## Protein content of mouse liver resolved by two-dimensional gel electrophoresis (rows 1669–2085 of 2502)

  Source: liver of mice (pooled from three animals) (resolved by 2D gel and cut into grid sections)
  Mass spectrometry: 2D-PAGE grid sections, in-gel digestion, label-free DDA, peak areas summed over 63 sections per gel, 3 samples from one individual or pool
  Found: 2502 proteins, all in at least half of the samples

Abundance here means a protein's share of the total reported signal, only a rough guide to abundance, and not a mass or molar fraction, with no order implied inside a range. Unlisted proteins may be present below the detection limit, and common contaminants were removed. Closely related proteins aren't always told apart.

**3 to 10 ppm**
Acot3 (Acyl-coenzyme A thioesterase 3) [Q9QYR7]; Acyp1 (Acylphosphatase-1) [P56376]; Adgrl1 (Adhesion G protein-coupled receptor L1) [Q80TR1]; Adipoq (Adiponectin) [Q60994]; Adrm1 (Proteasomal ubiquitin receptor ADRM1) [Q9JKV1]; Afmid (Kynurenine formamidase) [Q8K4H1]; Aldh3a1 (Aldehyde dehydrogenase, dimeric NADP-preferring) [P47739]; Aldoc (Fructose-bisphosphate aldolase C) [P05063]; Als2 (Alsin) [Q920R0]; Ambp (Protein AMBP) [Q07456]; Amdhd2 (N-acetylglucosamine-6-phosphate deacetylase) [Q8JZV7]; Amy1 (Alpha-amylase 1) [P00687]; Anpep (Aminopeptidase N) [P97449]; Apcs (Serum amyloid P-component) [P12246]; Apip (Methylthioribulose-1-phosphate dehydratase) [Q9WVQ5]; Apoo (MICOS complex subunit Mic26) [Q9DCZ4]; Arpc1a (Actin-related protein 2/3 complex subunit 1A) [Q9R0Q6]; Atp5mj (ATP synthase F(0) complex subunit j, mitochondrial) [P56379]; Atp6v1d (V-type proton ATPase subunit D) [P57746]; Bub3 (Mitotic checkpoint protein BUB3) [Q9WVA3].
Cab39 (Calcium-binding protein 39) [Q06138]; Cald1 (Caldesmon 1) [E9Q0M9]; Capns2 (Calpain small subunit 2) [Q9D7J7]; Cbfb (Core-binding factor subunit beta) [Q08024]; Cd1d2 (Antigen-presenting glycoprotein CD1d2) [P11610]; Cd99 (CD99 antigen) [Q8VCN6]; Cela1 (Chymotrypsin-like elastase family member 1) [Q91X79]; Celf1 (CUGBP Elav-like family member 1) [P28659]; Ces1h (Carboxylic ester hydrolase) [D3Z298]; Chmp5 (Charged multivesicular body protein 5) [Q9D7S9]; Cnn3 (Calponin) [A0A0G2JDV8]; Cnpy4 (Protein canopy homolog 4) [Q8BQ47]; Col6a2 (Collagen, type VI, alpha 2) [D3Z7D5]; Col6a3 (von Willebrand factor A domain-containing protein 1) [A0A087WS16]; Commd2 (COMM domain-containing protein 2) [Q8BXC6]; Commd9 (COMM domain-containing protein 9) [Q8K2Q0]; Coq4 (Ubiquinone biosynthesis protein COQ4 homolog, mitochondrial) [Q8BGB8]; Coro1a (Coronin-1A) [O89053]; Crot (Peroxisomal carnitine O-octanoyltransferase) [Q9DC50]; Ctnnd1 (Catenin delta 1) [E9Q986].
Cyct (Cytochrome c, testis-specific) [P00015]; Cygb (Cytoglobin) [Q9CX80]; Cyp20a1 (Cytochrome P450 20A1) [Q8BKE6]; Cyp2c37 (Cytochrome P450 2C37) [P56654]; Dcaf7 (DDB1- and CUL4-associated factor 7) [P61963]; Ddx17 (RNA helicase) [Q3U741]; Dnah5 (Dynein axonemal heavy chain 5) [Q8VHE6]; Dnajc19 (Mitochondrial import inner membrane translocase subunit TIM14) [Q9CQV7]; Dnlz (DNL-type zinc finger protein) [Q9D113]; Dpyd (Dihydropyrimidine dehydrogenase [NADP(+)]) [Q8CHR6]; Dsp (Desmoplakin) [E9Q557]; Dtd1 (D-aminoacyl-tRNA deacylase 1) [Q9DD18]; Dtymk (Thymidylate kinase) [P97930]; Eea1 (Early endosome antigen 1) [Q8BL66]; Eef1b2 (Eukaryotic translation elongation factor 1 beta 2) [M0QWH8]; Eef1e1 (Eukaryotic translation elongation factor 1 epsilon-1) [Q9D1M4]; Eif1ad13 (Eukaryotic translation initiation factor 4C) [A0A1Y7VJE9]; Eif3m (Eukaryotic translation initiation factor 3 subunit M) [Q99JX4]; Eif5 (Eukaryotic translation initiation factor 5) [P59325]; Emc7 (Endoplasmic reticulum membrane protein complex subunit 7) [Q9EP72].
Epn1 (Epsin-1) [Q80VP1]; Eppk1 (Epiplakin) [A0A7N9VRC4]; F11r (Junctional adhesion molecule A) [O88792]; Fbp2 (Fructose-1,6-bisphosphatase isozyme 2) [P70695]; Fkbp3 (Peptidyl-prolyl cis-trans isomerase FKBP3) [Q62446]; Flad1 (FAD synthase) [Q8R123]; Flnb (Filamin-B) [Q80X90]; Fmo5 (Flavin-containing monooxygenase 5) [P97872]; Frrs1 (Ferric-chelate reductase 1) [A0A0G2JFP4]; Fubp3 (Far upstream element (FUSE) binding protein 3) [A2AJ72]; Fxyd1 (Phospholemman) [Q9Z239]; Gbe1 (1,4-alpha-glucan-branching enzyme) [Q9D6Y9]; Gckr (Glucokinase regulatory protein) [Q91X44]; Gfm1 (Elongation factor G, mitochondrial) [Q8K0D5]; Gm20521 (Bcl-2-like protein 2) [D3Z5F7]; Gm49804 (Small ribosomal subunit protein eS10) [A0A3B2W864]; Gnao1 (Guanine nucleotide-binding protein G(o) subunit alpha) [P18872]; Gnpnat1 (Glucosamine 6-phosphate N-acetyltransferase) [Q9JK38]; Golgb1 (Golgin B1) [E9QAH1]; Gpsm3 (G-protein-signaling modulator 3) [Q3U1Z5].
Gpx3 (Glutathione peroxidase 3) [P46412]; Gpx4 (Phospholipid hydroperoxide glutathione peroxidase GPX4) [O70325]; Grsf1 (G-rich sequence factor 1) [Q8C5Q4]; Gsta5 (Glutathione S-transferase) [E9Q6L7]; Hbb-y (Hemoglobin subunit epsilon-Y2) [P02104]; Hcls1 (Hematopoietic lineage cell-specific protein) [P49710]; Hdgfl2 (Hepatoma-derived growth factor-related protein 2) [Q3UMU9]; Hikeshi (Protein Hikeshi) [Q9DD02]; Hmgn5 (High mobility group nucleosome-binding domain-containing protein 5) [Q9JL35]; Hpcal1 (Hippocalcin-like protein 1) [P62748]; Hsd17b13 (17-beta-hydroxysteroid dehydrogenase 13) [Q8VCR2]; Hsd17b6 (Hydroxysteroid (17-beta) dehydrogenase 6) [A0A1W2P6R2]; Hspa4l (Heat shock 70 kDa protein 4L) [P48722]; Hspg2 (Basement membrane-specific heparan sulfate proteoglycan core protein) [E9PZ16]; Htatip2 (Oxidoreductase HTATIP2) [Q3U816]; Igbp1 (Immunoglobulin-binding protein 1) [Q61249]; Inpp1 (Inositol polyphosphate 1-phosphatase) [P49442]; Ist1 (IST1 homolog) [Q9CX00]; Itga1 (Integrin alpha-1) [Q3V3R4]; Itga5 (Integrin alpha-5) [P11688].
Kctd12b (Potassium channel tetramerisation domain containing 12b) [Q8C7J6]; L2hgdh (L-2-hydroxyglutarate dehydrogenase, mitochondrial) [Q91YP0]; Lgalsl (Galectin-related protein) [Q8VED9]; Lima1 (LIM domain and actin-binding protein 1) [Q9ERG0]; Lratd2 (LRAT domain containing 1) [D3YXJ5]; Lsm3 (U6 snRNA-associated Sm-like protein LSm3) [P62311]; Lsm7 (U6 snRNA-associated Sm-like protein LSm7) [Q9CQQ8]; Lzic (Protein LZIC) [Q8K3C3]; Macf1 (Microtubule-actin cross-linking factor 1, isoforms 1/2/3/4) [Q9QXZ0]; Macroh2a1 (Core histone macro-H2A.1) [Q9QZQ8]; Manf (Mesencephalic astrocyte-derived neurotrophic factor) [Q9CXI5]; Map4 (Microtubule-associated protein 4) [P27546]; Mat2b (Methionine adenosyltransferase 2 subunit beta) [Q99LB6]; Metap1d (Methionine aminopeptidase 1D, mitochondrial) [Q9CPW9]; Mettl27 (Methyltransferase like 27) [Q8BGM4]; Mfap4 (Microfibril-associated glycoprotein 4) [Q9D1H9]; Mif4gd (MIF4G domain containing) [A2A9W3]; Mmab (Corrinoid adenosyltransferase MMAB) [Q9D273]; Mob1b (MOB kinase activator 1B) [Q8BPB0]; Mocs1 (Molybdenum cofactor biosynthesis protein 1) [Q5RKZ7].
Mocs2 (Molybdopterin synthase catalytic subunit) [A0A0R4J206]; Mrfap1 (MORF4 family-associated protein 1) [Q9CQL7]; Mrpl18 (Large ribosomal subunit protein uL18m) [Q9CQL5]; Mrpl28 (Large ribosomal subunit protein bL28m) [Q9D1B9]; Mrpl50 (Large ribosomal subunit protein mL50) [Q8VDT9]; Mrps10 (Small ribosomal subunit protein uS10m) [G5E8U8]; Mrps23 (Mitochondrial ribosomal protein S23) [Q3TI14]; Mrps31 (Small ribosomal subunit protein mS31) [Q61733]; Mrps34 (Small ribosomal subunit protein mS34) [Q9JIK9]; Mtatp8 (ATP synthase F(0) complex subunit 8) [P03930]; Mtch2 (Mitochondrial carrier homolog 2) [A2AFW6]; Mtfr1l (Mitochondrial fission regulator 1-like) [Q9CWE0]; Mtx1 (Metaxin-1) [P47802]; Mup6 (Major urinary protein 2) [A2AV72]; Mvd (Diphosphomevalonate decarboxylase) [Q99JF5]; Myh11 (Myosin-11) [O08638]; Myh15 (Myosin, heavy chain 15) [E9Q264]; Myh4 (Myosin-4) [Q5SX39]; Myh7 (Myosin-7) [Q91Z83]; Myl9 (Myosin regulatory light polypeptide 9) [Q9CQ19].
Myo9a (Unconventional myosin-IXa) [Q8C170]; Ncbp2 (Nuclear cap-binding protein subunit 2) [Q9CQ49]; Ndufb7 (NADH dehydrogenase [ubiquinone] 1 beta subcomplex subunit 7) [Q9CR61]; Nenf (Neudesin) [Q9CQ45]; Nmral1 (NmrA-like family domain-containing protein 1) [Q8K2T1]; Nnmt (Nicotinamide N-methyltransferase) [O55239]; Npepl1 (Probable aminopeptidase NPEPL1) [Q6NSR8]; Nsd1 (Histone-lysine N-methyltransferase, H3 lysine-36 specific) [E9QAE4]; Nt5e (5'-nucleotidase) [Q61503]; Nubp2 (Nucleotide binding protein 2) [A0A3Q4EC31]; Nudt10 (Diphosphoinositol polyphosphate phosphohydrolase 3-alpha) [P0C027]; Nudt21 (Cleavage and polyadenylation specificity factor subunit 5) [Q9CQF3]; Nudt4 (Diphosphoinositol polyphosphate phosphohydrolase 2) [Q8R2U6]; Numa1 (Nuclear mitotic apparatus protein 1) [A0A1B0GSW3]; Ogdhl (2-oxoglutarate dehydrogenase-like, mitochondrial) [B2RXT3]; Os9 (Protein OS-9) [Q8K2C7]; Osbpl1a (Oxysterol-binding protein-related protein 1) [Q91XL9]; Pabpc2 (Polyadenylate-binding protein) [Q62029]; Pabpc4 (Polyadenylate-binding protein) [A3KFU5]; Pabpn1 (Polyadenylate-binding protein 2) [Q8CCS6].
Paics (Bifunctional phosphoribosylaminoimidazole carboxylase/phosphoribosylaminoimidazole succinocarboxamide synthetase) [Q9DCL9]; Parva (Alpha-parvin) [Q9EPC1]; Pdcd10 (Programmed cell death protein 10) [Q8VE70]; Pdcd4 (Programmed cell death protein 4) [Q61823]; Pdlim5 (ENH isoform 1b) [D9J2Z9]; Pex5 (Peroxisomal targeting signal 1 receptor) [O09012]; Pgk2 (Phosphoglycerate kinase 2) [P09041]; Pin1 (Peptidyl-prolyl cis-trans isomerase NIMA-interacting 1) [Q9QUR7]; Plbd2 (Putative phospholipase B-like 2) [Q3TCN2]; Ppil1 (Peptidyl-prolyl cis-trans isomerase-like 1) [Q9D0W5]; Ppp1ca (Serine/threonine-protein phosphatase PP1-alpha catalytic subunit) [P62137]; Ppp1cb (Serine/threonine-protein phosphatase PP1-beta catalytic subunit) [P62141]; Ppp1cc (Serine/threonine-protein phosphatase PP1-gamma catalytic subunit) [P63087]; Ppp1r2 (Protein phosphatase inhibitor 2) [Q9DCL8]; Ppp1r2-ps5 (Protein phosphatase 1, regulatory (inhibitor) subunit 2, pseudogene 5) [A0ABA7IW32]; Ppp2r2d (Serine/threonine-protein phosphatase 2A 55 kDa regulatory subunit B delta isoform) [Q925E7]; Ppt1 (Palmitoyl-protein thioesterase 1) [O88531]; Prcp (Prolylcarboxypeptidase (angiotensinase C)) [A0A140LHY2]; Prkab1 (5'-AMP-activated protein kinase subunit beta-1) [Q9R078]; Psip1 (PC4 and SFRS1-interacting protein) [F6RB63].
Ptges3 (Prostaglandin E synthase 3) [D3Z7C6]; Pxn (Paxillin) [F8VQ28]; Q3TEI4 (Uncharacterized protein C15orf39 homolog); Rab10 (Ras-related protein Rab-10) [P61027]; Rab21 (Ras-related protein Rab-21) [P35282]; Rab32 (Ras-related protein Rab-32) [Q9CZE3]; Rab44 (RAB44, member RAS oncogene family) [A0A2Y9CZI3]; Rab5b (Ras-related protein Rab-5B) [P61021]; Rabif (Guanine nucleotide exchange factor MSS4) [Q91X96]; Rac1 (small monomeric GTPase) [Q3TLP8]; Rac3 (Ras-related C3 botulinum toxin substrate 3) [P60764]; Rbks (Ribokinase) [Q8R1Q9]; Rbm17 (Splicing factor 45) [Q8JZX4]; Rbm46 (Probable RNA-binding protein 46) [S4R1Y9]; Rbmx (RNA-binding motif protein, X chromosome) [Q9WV02]; Rbmxl1 (RNA binding motif protein, X-linked-like-1) [Q91VM5]; Rbpms (RNA-binding protein with multiple splicing) [Q9WVB0]; Recql4 (ATP-dependent DNA helicase Q4) [Q75NR7]; Reg1 (Lithostathine-1) [P43137]; Rnf181 (E3 ubiquitin-protein ligase RNF181) [Q9CY62].
Rpl13 (Large ribosomal subunit protein eL13) [P47963]; Rpl35a (Large ribosomal subunit protein eL33) [O55142]; Rprd1b (Regulation of nuclear pre-mRNA domain-containing protein 1B) [Q9CSU0]; Rps26 (Small ribosomal subunit protein eS26) [P62855]; Rps27 (Small ribosomal subunit protein eS27) [Q6ZWU9]; Rras (Ras-related protein R-Ras) [P10833]; Ryr3 (Ryanodine receptor 3) [E9PW34]; S100a13 (Protein S100-A13) [P97352]; Sec23a (Protein transport protein SEC23) [E9Q1S3]; Sel1l (Protein sel-1 homolog 1) [Q9Z2G6]; Selenof (Selenoprotein F) [A0A0R4J0K1]; Septin8 (Septin-8) [Q8CHH9]; Serpina3m (Serine protease inhibitor A3M) [Q03734]; Sfxn3 (Sideroflexin-3) [Q3U4F0]; Skp1 (S-phase kinase-associated protein 1) [Q9WTX5]; Sncb (Beta-synuclein) [Q91ZZ3]; Snx3 (Sorting nexin-3) [O70492]; Sptbn1 (Spectrin beta chain, non-erythrocytic 1) [Q62261]; Srp54c (Signal recognition particle 54 kDa protein) [E9PXC0]; Ssbp1 (Single-stranded DNA-binding protein) [Q8R2K3].
Stam (Signal transducing adaptor molecule (SH3 domain and ITAM motif) 1) [A2ARJ0]; Stat1 (Signal transducer and activator of transcription 1) [P42225]; Stkld1 (Serine/threonine kinase-like domain-containing protein STKLD1) [Q80YS9]; Sub1 (Activated RNA polymerase II transcriptional coactivator p15) [P11031]; Sult2a2 (Sulfotransferase 2A2) [P50236]; Taf15 (TAF15 RNA polymerase II, TATA box binding protein (TBP)-associated factor) [Q8BQ46]; Tatdn1 (Deoxyribonuclease TATDN1) [A0A0R4J1E8]; Thrap3 (Thyroid hormone receptor-associated protein 3) [Q569Z6]; Tjp1 (Tight junction protein 1) [P39447]; Tmed5 (Transmembrane emp24 domain-containing protein 5) [Q9CXE7]; Tnks1bp1 (182 kDa tankyrase-1-binding protein) [P58871]; Tomm40 (Mitochondrial import receptor subunit TOM40 homolog) [Q9QYA2]; Trappc4 (Trafficking protein particle complex subunit) [Q3V493]; Trim28 (Transcription intermediary factor 1-beta) [Q62318]; Trmt112 (0610038D11Rik protein) [Q8VCR4]; Tstd1 (Thiosulfate sulfurtransferase (rhodanese)-like domain containing 1) [E9PY03]; Tuba8 (Tubulin alpha-8 chain) [Q9JJZ2]; Ube2c (Ubiquitin-conjugating enzyme E2 C) [Q9D1C1]; Ube2d2 (Ubiquitin-conjugating enzyme E2 D2) [P62838]; Ube2l6 (Ubiquitin/ISG15-conjugating enzyme E2 L6) [Q9QZU9].
Vps13d (Vacuolar protein sorting 13D) [B1ART2]; Wdfy3 (WD repeat and FYVE domain-containing protein 3) [A0A1D5RLV7]; Znrd2 (Protein ZNRD2) [P56873].

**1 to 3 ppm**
Abcd3 (ATP-binding cassette, sub-family D member 3) [A0A0G2JDI9]; Abcf1 (ATP-binding cassette sub-family F member 1) [Q6P542]; Acot4 (Peroxisomal succinyl-coenzyme A thioesterase) [Q8BWN8]; Actn1 (F-actin cross-linking protein) [A1BN54]; Ahcyl1 (S-adenosylhomocysteine hydrolase-like protein 1) [Q80SW1]; Ahnak (AHNAK nucleoprotein) [E9Q616]; Akt1s1 (Proline-rich AKT1 substrate 1) [Q9D1F4]; Aldh1a2 (Retinal dehydrogenase 2) [Q62148]; Arhgap20 (Rho GTPase-activating protein 20) [Q6IFT4]; Arpc5l (Actin-related protein 2/3 complex subunit 5-like protein) [Q9D898]; Arsb (Arylsulfatase B) [P50429].
Bche (Cholinesterase) [Q03311]; Bloc1s5 (Biogenesis of lysosome-related organelles complex 1 subunit 5) [Q8R015]; Bnip1 (Vesicle transport protein SEC20) [Q6QD59]; Brk1 (Protein BRICK1) [Q91VR8]; Btd (Biotinidase) [Q8CIF4]; Cab39l (Calcium-binding protein 39-like) [Q9DB16]; Casp6 (Caspase-6) [O08738]; Ccdc51 (Mitochondrial potassium channel) [Q3URS9]; Cgnl1 (Cingulin-like protein 1) [Q6AW69]; Chchd5 (Coiled-coil-helix-coiled-coil-helix domain-containing protein 5) [Q9CQP3]; Ciao2b (Cytosolic iron-sulfur assembly component 2B) [Q9D187].
Ckap4 (Cytoskeleton-associated protein 4) [Q8BMK4]; Coa3 (Cytochrome c oxidase assembly factor 3 homolog, mitochondrial) [Q9D2R6]; Commd7 (COMM domain-containing protein 7) [Q8BG94]; Commd8 (COMM domain-containing protein 8) [Q9CZG3]; Cpn2 (Carboxypeptidase N subunit 2) [Q9DBB9]; Cr1l (Complement component receptor 1-like protein) [Q64735]; Cradd (Death domain-containing protein CRADD) [O88843]; Creld2 (Protein disulfide isomerase Creld2) [Q9CYA0]; Cyp2c68 (Cytochrome P450, family 2, subfamily c, polypeptide 68) [K7N6C2]; Cyp2c69 (Cytochrome P450, family 2, subfamily c, polypeptide 69) [E9PXC3]; Cyp2d10 (Cytochrome P450 2D10) [P24456].
Dazap1 (DAZ-associated protein 1) [Q9JII5]; Dda1 (DET1- and DDB1-associated protein 1) [Q9D9Z5]; Dr1 (Protein Dr1) [Q91WV0]; Dync1h1 (Cytoplasmic dynein 1 heavy chain 1) [Q9JHU4]; Ehd2 (EH domain-containing protein 2) [Q8BH64]; Ehd4 (EH domain-containing protein 4) [Q9EQP2]; Eif3c (Eukaryotic translation initiation factor 3, subunit C) [M0QWV3]; Eif4g1 (Eukaryotic translation initiation factor 4, gamma 1) [E9PVC6]; Enoph1 (Enolase-phosphatase E1) [Q8BGB7]; Eprs1 (Bifunctional glutamate/proline--tRNA ligase) [Q8CGC7]; Erlin1 (Erlin-1) [Q91X78].
Erp27 (Endoplasmic reticulum resident protein 27) [Q9D8U3]; Faf2 (FAS-associated factor 2) [Q3TDN2]; Fignl1 (Fidgetin-like protein 1) [Q8BPY9]; Fnta (Protein farnesyltransferase/geranylgeranyltransferase type-1 subunit alpha) [Q61239]; Fsip2 (Fibrous sheath-interacting protein 2) [A2ARZ3]; Fxn (Frataxin, mitochondrial) [O35943]; Gm5478 (Predicted pseudogene 5478) [A0A2R8VHP3]; Gns (N-acetylglucosamine-6-sulfatase) [Q8BFR4]; Golga7 (Golgin subfamily A member 7) [Q91W53]; Gpld1 (Phosphatidylinositol-glycan-specific phospholipase D) [Q8VCU2]; H2-Ab1 (H-2 class II histocompatibility antigen, A beta chain) [P14483].
H2-K1 (Histocompatibility 2, K1, K region) [A0A494BA33]; Hmga1 (High mobility group protein HMG-I/HMG-Y) [A0A338P6G6]; Hmgb2 (High mobility group protein B2) [P30681]; Hmgn1 (Non-histone chromosomal protein HMG-14) [P18608]; Hnrnpa0 (Heterogeneous nuclear ribonucleoprotein A0) [Q9CX86]; Hspa1a (Heat shock 70 kDa protein 1A) [Q61696]; Hspb2 (Heat shock protein beta-2) [Q99PR8]; Isca2 (Iron-sulfur cluster assembly 2 homolog, mitochondrial) [Q9DCB8]; Isoc2b (Isochorismatase domain-containing protein 2B) [Q9DCC7]; Itih2 (Inter-alpha-trypsin inhibitor heavy chain H2) [G3X977]; Kras (GTPase KRas) [P32883].
Lamp2 (Lysosome-associated membrane glycoprotein 2) [P17047]; Map1lc3b (Microtubule-associated protein 1 light chain 3 beta) [Q9CQV6]; Mapk14 (Mitogen-activated protein kinase 14) [P47811]; Mapk3 (Mitogen-activated protein kinase) [D3Z3G6]; Marcks (Myristoylated alanine-rich C-kinase substrate) [P26645]; Mdp1 (Magnesium-dependent phosphatase 1) [Q9D967]; Mid1ip1 (Mid1-interacting protein 1) [Q9CQ20]; Mmp27 (Matrix metalloproteinase-27) [D3Z6I1]; Mrpl3 (Large ribosomal subunit protein uL3m) [A0A1L1SU47]; Mrpl40 (Large ribosomal subunit protein mL40) [Q9Z2Q5]; Mrpl41 (Large ribosomal subunit protein mL41) [Q9CQN7].
Mrpl47 (Large ribosomal subunit protein uL29m) [Q8K2Y7]; Mrps26 (Small ribosomal subunit protein mS26) [Q80ZS3]; Mrps9 (Small ribosomal subunit protein uS9m) [Q9D7N3]; Mthfsl (5-formyltetrahydrofolate cyclo-ligase) [L7N466]; Mtrfr (Mitochondrial translation release factor in rescue) [Q80VP5]; Mug1 (Murinoglobulin-1) [P28665]; Myh13 (Myosin, heavy polypeptide 13, skeletal muscle) [B1AR69]; Naa50 (N-alpha-acetyltransferase 50) [Q6PGB6]; Nap1l4 (Nap1l4 protein) [B7ZNL2]; Nat9 (Alpha/beta-tubulin-N-acetyltransferase 9) [Q3UG98]; Ngp (Neutrophilic granule protein) [O08692].
Nln (Neurolysin, mitochondrial) [A0A286YD12]; Nucb2 (Nucleobindin-2) [P81117]; Nucks1 (Nuclear ubiquitous casein and cyclin-dependent kinase substrate 1) [Q80XU3]; Nudt8 (Mitochondrial coenzyme A diphosphatase NUDT8) [Q9CR24]; Nup205 (Nucleoporin 205) [A0A0J9YUD5]; Nup54 (Nuclear pore complex protein Nup54) [Q8BTS4]; Ogn (Mimecan) [Q62000]; P01655 (Ig kappa chain V-III region PC 7132); P04946 (Ig kappa chain V-V region NQ5-89.4); Pafah1b3 (Platelet-activating factor acetylhydrolase IB subunit alpha1) [Q61205]; Palmd (Palmdelphin) [A0A0R4J0J0].
Pals2 (Protein PALS2) [Q9JLB0]; Paxx (Protein PAXX) [Q8K0Y7]; Pbdc1 (Protein PBDC1) [Q9D0B6]; Pcbp3 (Poly(rC)-binding protein 3) [P57722]; Pdzk1ip1 (PDZK1-interacting protein 1) [Q9CQH0]; Pepd (Xaa-Pro dipeptidase) [Q11136]; Pex1 (Peroxisomal ATPase PEX1) [Q5BL07]; Pex19 (Peroxisomal biogenesis factor 19) [Q8VCI5]; Pex39 (Peroxisomal biogenesis factor 39) [Q9D727]; Pgam5 (Serine/threonine-protein phosphatase PGAM5, mitochondrial) [Q8BX10]; Pkd1l1 (Polycystin-1-like protein 1) [Q8R526].
Plcl2 (Inactive phospholipase C-like protein 2) [Q8K394]; Ppbp (Chemokine subfamily B Cys-X-Cys) [Q9EQI5]; Ppfibp2 (Liprin-beta-2) [O35711]; Ppic (Peptidyl-prolyl cis-trans isomerase C) [P30412]; Prorsd1 (Prolyl-tRNA synthetase associated domain-containing protein 1) [Q9D820]; Psap (Prosaposin) [Q61207]; Psmg4 (Proteasome assembly chaperone 4) [P0C7N9]; Pspc1 (Paraspeckle component 1) [Q8R326]; Ptprk (Receptor-type tyrosine-protein phosphatase kappa) [B2RRF0]; Purg (Purine-rich element-binding protein gamma) [Q8R4E6]; Pygm (Glycogen phosphorylase, muscle form) [Q9WUB3].
Qars1 (Glutamine--tRNA ligase) [D3Z158]; Rab4a (Ras-related protein Rab-4A) [P56371]; Rab4b (Ras-related protein Rab-4B) [Q91ZR1]; Rab5a (Ras-related protein Rab-5A) [Q9CQD1]; Rabep2 (Rab GTPase-binding effector protein 2) [Q91WG2]; Raly (HnRNP-associated with lethal yellow) [A2AU61]; Ranbp3 (Ran-binding protein 3) [A0A3B2WCL5]; Rbm14 (RNA-binding protein 14) [Q8C2Q3]; Rcn1 (Reticulocalbin-1) [Q05186]; Rcn2 (Reticulocalbin-2) [Q8BP92]; Reep5 (Receptor expression-enhancing protein) [G3X8R0].
Rictor (Rapamycin-insensitive companion of mTOR) [Q6QI06]; Rpl10 (Ribosomal protein 10) [I7HLV2]; Rpl15 (Large ribosomal subunit protein eL15) [Q9CZM2]; Rpl21 (Large ribosomal subunit protein eL21) [O09167]; Rpl7 (Large ribosomal subunit protein uL30) [P14148]; Rras2 (Ras-related protein R-Ras2) [P62071]; Rtn4ip1 (NAD(P)H oxidoreductase RTN4IP1, mitochondrial) [Q924D0]; Sae1 (SUMO-activating enzyme subunit 1) [Q9R1T2]; Sat2 (Thialysine N-epsilon-acetyltransferase) [Q6P8J2]; Sdr39u1 (Epimerase family protein SDR39U1) [Q5M8N4]; Sh3gl1 (SH3-domain GRB2-like 1) [A0A3B2W7K0].
Sh3glb1 (Endophilin-B1) [A0A0G2JEC4]; Snrpf (Small nuclear ribonucleoprotein F) [P62307]; Snx12 (Sorting nexin 12) [Q3V2H3]; Snx4 (Sorting nexin 4) [A0A338P7D2]; Sorbs2 (Sorbin and SH3 domain-containing protein 2) [Q3UTJ2]; Spryd4 (SPRY domain-containing protein 4) [Q91WK1]; Srprb (Signal recognition particle receptor subunit beta) [P47758]; Srsf10 (Serine/arginine-rich splicing factor 10) [Q9R0U0]; Srsf6 (Serine/arginine-rich splicing factor 6) [Q3TWW8]; Srsf9 (Serine/arginine-rich splicing factor 9) [Q9D0B0]; Ssr2 (Translocon-associated protein subunit beta) [Q9CPW5].
Stx8 (Syntaxin-8) [O88983]; Sult2a3 (Sulfotransferase) [D3Z1W5]; Tars1 (Threonine--tRNA ligase 1, cytoplasmic) [Q9D0R2]; Tfam (Transcription factor A, mitochondrial) [P40630]; Tha1 (L-threonine aldolase) [Q6XPS7]; Thyn1 (Thymocyte nuclear protein 1) [Q8BJZ7]; Timm10b (Mitochondrial import inner membrane translocase subunit Tim10 B) [Q9WV96]; Timm8b (Mitochondrial import inner membrane translocase subunit Tim8 B) [P62077]; Tmed2 (Transmembrane emp24 domain-containing protein 2) [Q9R0Q3]; Tmpo (Lamina-associated polypeptide 2, isoforms beta/delta/epsilon/gamma) [Q61029]; Trappc2 (Trafficking protein particle complex subunit 2) [Q9CQP2].
Trappc2b (Trafficking protein particle complex 2B) [Q8R3W2]; Uap1 (UDP-N-acetylhexosamine pyrophosphorylase) [Q91YN5]; Uba5 (Ubiquitin-like modifier-activating enzyme 5) [Q8VE47]; Ubfd1 (Ubiquitin domain-containing protein UBFD1) [Q78JW9]; Ugt2b1 (UDP-glucuronosyltransferase) [Q8R084]; Ugt2b17 (UDP-glucuronosyltransferase 2B17) [P17717]; Ugt2b37 (UDP-glucuronosyltransferase) [Q8VCN3]; Vnn1 (Pantetheinase) [Q9Z0K8]; Vwa5a (von Willebrand factor A domain-containing protein 5A) [Q99KC8].